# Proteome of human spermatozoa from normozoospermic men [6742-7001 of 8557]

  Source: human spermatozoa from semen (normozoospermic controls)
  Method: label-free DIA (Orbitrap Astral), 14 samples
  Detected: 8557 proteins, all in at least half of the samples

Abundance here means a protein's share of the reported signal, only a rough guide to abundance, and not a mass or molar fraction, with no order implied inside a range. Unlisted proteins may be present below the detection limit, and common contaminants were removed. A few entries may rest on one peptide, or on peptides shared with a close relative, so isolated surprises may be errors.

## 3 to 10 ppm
  A2M – Alpha-2-macroglobulin
  ABHD1 – Protein ABHD1
  ABHD17C – Alpha/beta hydrolase domain-containing protein 17C
  ABHD5 – 1-acylglycerol-3-phosphate O-acyltransferase ABHD5
  ADAM28 – Disintegrin and metalloproteinase domain-containing protein 28
  AKT1S1 – Proline-rich AKT1 substrate 1
  ALOXE3 – Hydroperoxide isomerase ALOXE3
  ANKRD22 – Ankyrin repeat domain-containing protein 22
  APOA2 – Apolipoprotein A-II
  APOH – Beta-2-glycoprotein 1
  ARG2 – Arginase-2, mitochondrial
  ARRB2 – Beta-arrestin-2
  ARSD – Arylsulfatase D
  BAZ2B – Bromodomain adjacent to zinc finger domain protein 2B
  BCL2L11 – Bcl-2-like protein 11
  BIN2 – Bridging integrator 2
  BLOC1S1 – Biogenesis of lysosome-related organelles complex 1 subunit 1
  BMP8B/BMP8A – Bone morphogenetic protein 8B
  C16orf89 – UPF0764 protein C16orf89
  C5orf63 – Glutaredoxin-like protein C5orf63
  CA6 – Carbonic anhydrase 6
  CASP1 – Caspase-1
  CCDC15 – Coiled-coil domain-containing protein 15
  CCDC186 – Coiled-coil domain-containing protein 186
  CCDC192 – Coiled-coil domain-containing protein 192
  CCDC74A – Coiled-coil domain-containing protein 74A
  CCDC88A – Girdin
  CCHCR1 – Coiled-coil alpha-helical rod protein 1
  CCNDBP1 – Cyclin-D1-binding protein 1
  CCNH – Cyclin-H
  CCSAP – Centriole, cilia and spindle-associated protein
  CD200 – OX-2 membrane glycoprotein
  CD320 – CD320 antigen
  CD68 – Macrosialin
  CDK20 – Cyclin-dependent kinase 20
  CEP290 – Centrosomal protein of 290 kDa
  CEP350 – Centrosome-associated protein 350
  CHL1 – Neural cell adhesion molecule L1-like protein
  CHML – Rab proteins geranylgeranyltransferase component A 2
  CLK4 – Dual specificity protein kinase CLK4
  CMTR2 – Cap-specific mRNA (nucleoside-2'-O-)-methyltransferase 2
  CNDP1 – Beta-Ala-His dipeptidase
  COL6A2 – Collagen alpha-2(VI) chain
  COMMD6 – COMM domain-containing protein 6
  CRACR2A – EF-hand calcium-binding domain-containing protein 4B
  CRP – C-reactive protein
  CTDSP2 – Carboxy-terminal domain RNA polymerase II polypeptide A small phosphatase 2
  DEFB131B/DEFB131A – Beta-defensin 131B
  DEPDC7 – DEP domain-containing protein 7
  DNAJC1 – DnaJ homolog subfamily C member 1
  DNAJC16 – DnaJ homolog subfamily C member 16
  DNAJC25 – DnaJ homolog subfamily C member 25
  DNASE1 – Deoxyribonuclease-1
  DST – Dystonin
  DYRK3 – Dual specificity tyrosine-phosphorylation-regulated kinase 3
  DYSF – Dysferlin
  EFCAB8 – EF-hand calcium-binding domain-containing protein 8
  EHBP1 – EH domain-binding protein 1
  ENTPD4 – Ectonucleoside triphosphate diphosphohydrolase 4
  EPB41L2 – Band 4.1-like protein 2
  EPPIN – Eppin
  ERC2 – ERC protein 2
  ESRP2 – Epithelial splicing regulatory protein 2
  EXOSC8 – Exosome complex component RRP43
  FADS1 – Acyl-CoA (8-3)-desaturase
  FAM20C – Extracellular serine/threonine protein kinase FAM20C
  FARS2 – Phenylalanine--tRNA ligase, mitochondrial
  FBXO39 – F-box only protein 39
  FBXW11 – F-box/WD repeat-containing protein 11
  FBXW8 – F-box/WD repeat-containing protein 8
  FCGRT – IgG receptor FcRn large subunit p51
  FHIP2B – FHF complex subunit HOOK-interacting protein 2B
  FKBP7 – Peptidyl-prolyl cis-trans isomerase FKBP7
  FKRP – Ribitol 5-phosphate transferase FKRP
  FLT1 – Vascular endothelial growth factor receptor 1
  FMR1 – Fragile X messenger ribonucleoprotein 1
  FNBP1 – Formin-binding protein 1
  FUZ – Protein fuzzy homolog
  GAS2L1 – GAS2-like protein 1
  GATC – Glutamyl-tRNA(Gln) amidotransferase subunit C, mitochondrial
  GBP2 – Guanylate-binding protein 2
  GCNT1 – Beta-1,3-galactosyl-O-glycosyl-glycoprotein beta-1,6-N-acetylglucosaminyltransferase
  GDA – Guanine deaminase
  GEMIN6 – Gem-associated protein 6
  GGT7 – Glutathione hydrolase 7
  GNB4 – Guanine nucleotide-binding protein subunit beta-4
  GNG4 – Guanine nucleotide-binding protein G(I)/G(S)/G(O) subunit gamma-4
  GOLGA1 – Golgin subfamily A member 1
  GOLGA4 – Golgin subfamily A member 4
  GPC5 – Glypican-5
  GPCPD1 – Glycerophosphocholine phosphodiesterase GPCPD1
  GPN2 – GPN-loop GTPase 2
  GRB10 – Growth factor receptor-bound protein 10
  GRID2 – Glutamate receptor ionotropic, delta-2
  GTF3C5 – General transcription factor 3C polypeptide 5
  GTPBP4 – GTP-binding protein 4
  H1-0 – Histone H1.0
  HAT1 – Histone acetyltransferase type B catalytic subunit
  HDAC10 – Polyamine deacetylase HDAC10
  HHAT – Protein-cysteine N-palmitoyltransferase HHAT
  HIPK4 – Homeodomain-interacting protein kinase 4
  HMGA1 – High mobility group protein HMG-I/HMG-Y
  HPGD – 15-hydroxyprostaglandin dehydrogenase [NAD(+)]
  HRK – Activator of apoptosis harakiri
  HYCC1 – Hyccin
  IBTK – Inhibitor of Bruton tyrosine kinase
  IL1R1 – Interleukin-1 receptor type 1
  ITGAL – Integrin alpha-L
  ITGAV – Integrin alpha-V
  ITPRIP – Inositol 1,4,5-trisphosphate receptor-interacting protein
  ITSN1 – Intersectin-1
  JMJD6 – Bifunctional arginine demethylase and lysyl-hydroxylase JMJD6
  JMY – Junction-mediating and -regulatory protein
  JOSD1 – Josephin-1
  KCP – Kielin/chordin-like protein
  KIAA1671 – Uncharacterized protein KIAA1671
  KIDINS220 – Kinase D-interacting substrate of 220 kDa
  KIF13A – Kinesin-like protein KIF13A
  KIF16B – Kinesin-like protein KIF16B
  LAS1L – Ribosomal biogenesis protein LAS1L
  LGALS7 – Galectin-7
  LIMK2 – LIM domain kinase 2
  LRATD2 – Protein LRATD2
  LRRC24 – Leucine-rich repeat-containing protein 24
  LRRC63 – Leucine-rich repeat-containing protein 63
  LRRC69 – Leucine-rich repeat-containing protein 69
  LY6G6C – Lymphocyte antigen 6 complex locus protein G6c
  LYAR – Cell growth-regulating nucleolar protein
  LYRM9 – LYR motif-containing protein 9
  MAN2B2 – Epididymis-specific alpha-mannosidase
  MANBAL – Protein MANBAL
  MAP1B – Microtubule-associated protein 1B
  MAP4K2 – Mitogen-activated protein kinase kinase kinase kinase 2
  MAP4K3 – Mitogen-activated protein kinase kinase kinase kinase 3
  MBD1 – Methyl-CpG-binding domain protein 1
  MCEE – Methylmalonyl-CoA epimerase, mitochondrial
  MCMBP – Mini-chromosome maintenance complex-binding protein
  MCUB – Calcium uniporter regulatory subunit MCUb, mitochondrial
  MFNG – Beta-1,3-N-acetylglucosaminyltransferase manic fringe
  MIS18A – Protein Mis18-alpha
  MRC1 – Macrophage mannose receptor 1
  MRPL12 – Large ribosomal subunit protein bL12m
  MRPL28 – Large ribosomal subunit protein bL28m
  MRPL39 – Large ribosomal subunit protein mL39
  MRPS10 – Small ribosomal subunit protein uS10m
  MRPS21 – Small ribosomal subunit protein bS21m
  MRPS25 – Small ribosomal subunit protein mS25
  MRPS5 – Small ribosomal subunit protein uS5m
  MRPS6 – Small ribosomal subunit protein bS6m
  NAPSA – Napsin-A
  NCALD – Neurocalcin-delta
  NCF4 – Neutrophil cytosol factor 4
  NDRG4 – Protein NDRG4
  NDUFA1 – NADH dehydrogenase [ubiquinone] 1 alpha subcomplex subunit 1
  NEK3 – Serine/threonine-protein kinase Nek3
  NFIX – Nuclear factor 1 X-type
  NLRC4 – NLR family CARD domain-containing protein 4
  NOMO1 – BOS complex subunit NOMO1
  NUFIP2 – FMR1-interacting protein NUFIP2
  OCIAD2 – OCIA domain-containing protein 2
  P4HA2 – Prolyl 4-hydroxylase subunit alpha-2
  PCNX1 – Pecanex-like protein 1
  PDCD2L – Programmed cell death protein 2-like
  PDS5B – Sister chromatid cohesion protein PDS5 homolog B
  PHRF1 – PHD and RING finger domain-containing protein 1
  PIGQ – Phosphatidylinositol N-acetylglucosaminyltransferase subunit Q
  PJA2 – E3 ubiquitin-protein ligase Praja-2
  PKDREJ – Polycystin family receptor for egg jelly
  PKMYT1 – Membrane-associated tyrosine- and threonine-specific cdc2-inhibitory kinase
  PLEKHB2 – Pleckstrin homology domain-containing family B member 2
  PLEKHF2 – Pleckstrin homology domain-containing family F member 2
  PLEKHO2 – Pleckstrin homology domain-containing family O member 2
  PLPP2 – Phospholipid phosphatase 2
  PLXDC2 – Plexin domain-containing protein 2
  POLL – DNA polymerase lambda
  POMT2 – Protein O-mannosyl-transferase 2
  PRADC1 – Protease-associated domain-containing protein 1
  PRPF38A – Pre-mRNA-splicing factor 38A
  PRPF39 – Pre-mRNA-processing factor 39
  PRPF4 – U4/U6 small nuclear ribonucleoprotein Prp4
  PRSS22 – Brain-specific serine protease 4
  PTPN20 – Tyrosine-protein phosphatase non-receptor type 20
  PUM2 – Pumilio homolog 2
  QPRT – Nicotinate-nucleotide pyrophosphorylase [carboxylating]
  QSOX2 – Sulfhydryl oxidase 2
  RAD21 – Double-strand-break repair protein rad21 homolog
  RB1CC1 – RB1-inducible coiled-coil protein 1
  RBKS – Ribokinase
  RCCD1 – RCC1 domain-containing protein 1
  RFC4 – Replication factor C subunit 4
  RIOX1 – Ribosomal oxygenase 1
  RSPH10B – Radial spoke head 10 homolog B
  RTTN – Rotatin
  SART1 – U4/U6.U5 tri-snRNP-associated protein 1
  SBSPON – Somatomedin-B and thrombospondin type-1 domain-containing protein
  SCYL3 – Protein-associating with the carboxyl-terminal domain of ezrin
  SEMA3E – Semaphorin-3E
  SERBP1 – SERPINE1 mRNA-binding protein 1
  SERGEF – Secretion-regulating guanine nucleotide exchange factor
  SERPINA4 – Kallistatin
  SIPA1 – Signal-induced proliferation-associated protein 1
  SLC15A3 – Solute carrier family 15 member 3
  SLC15A4 – Solute carrier family 15 member 4
  SLC18A2 – Synaptic vesicular amine transporter
  SLC30A6 – Zinc transporter 6
  SLC41A1 – Solute carrier family 41 member 1
  SLC43A2 – Large neutral amino acids transporter small subunit 4
  SLC46A1 – Proton-coupled folate transporter
  SLC6A11 – Sodium- and chloride-dependent GABA transporter 3
  SLC7A6OS – Probable RNA polymerase II nuclear localization protein SLC7A6OS
  SLCO3A1 – Solute carrier organic anion transporter family member 3A1
  SLFN11 – Schlafen family member 11
  SNAP47 – Synaptosomal-associated protein 47
  SOWAHC – Ankyrin repeat domain-containing protein SOWAHC
  SPTLC2 – Serine palmitoyltransferase 2
  SRP19 – Signal recognition particle 19 kDa protein
  SRR – Serine racemase
  SRSF5 – Serine/arginine-rich splicing factor 5
  SSU72 – RNA polymerase II subunit A C-terminal domain phosphatase SSU72
  ST14 – Suppressor of tumorigenicity 14 protein
  STARD7 – StAR-related lipid transfer protein 7, mitochondrial
  STBD1 – Starch-binding domain-containing protein 1
  STEAP1B/STEAP1 – STEAP family member 1B
  STX16 – Syntaxin-16
  SUFU – Suppressor of fused homolog
  SYNE2 – Nesprin-2
  SZT2 – KICSTOR complex protein SZT2
  TCERG1 – Transcription elongation regulator 1
  TCN2 – Transcobalamin-2
  TGFB1 – Transforming growth factor beta-1 proprotein
  THOC3 – THO complex subunit 3
  TIFA – TRAF-interacting protein with FHA domain-containing protein A
  TJAP1 – Tight junction-associated protein 1
  TMEM126B – Complex I assembly factor TMEM126B, mitochondrial
  TMEM68 – DGAT1/2-independent enzyme synthesizing storage lipids
  TMPPE – Transmembrane protein with metallophosphoesterase domain
  TRAF7 – E3 ubiquitin-protein ligase TRAF7
  TRIM26 – Tripartite motif-containing protein 26
  TRIM3 – Tripartite motif-containing protein 3
  TRIO – Triple functional domain protein
  TRIP10 – Cdc42-interacting protein 4
  TRMU – Mitochondrial tRNA-specific 2-thiouridylase 1
  TSTD2 – Thiosulfate sulfurtransferase/rhodanese-like domain-containing protein 2
  TYW1 – S-adenosyl-L-methionine-dependent tRNA 4-demethylwyosine synthase TYW1
  TYW5 – tRNA wybutosine-synthesizing protein 5
  UBL5 – Ubiquitin-like protein 5
  UBP1 – Upstream-binding protein 1
  USP28 – Ubiquitin carboxyl-terminal hydrolase 28
  VASH1 – Tubulinyl-Tyr carboxypeptidase 1
  VMA21 – Vacuolar ATPase assembly integral membrane protein VMA21
  VNN2 – Pantetheine hydrolase VNN2
  WASHC2A – WASH complex subunit 2A
  WDR5 – WD repeat-containing protein 5
  WDR59 – GATOR2 complex protein WDR59
  WNT3 – Proto-oncogene Wnt-3
  WWC2 – Protein WWC2
  XRCC4 – DNA repair protein XRCC4
  ZBTB34 – Zinc finger and BTB domain-containing protein 34
  ZC2HC1B – Zinc finger C2HC domain-containing protein 1B
  ZNF475 – Zinc finger protein 475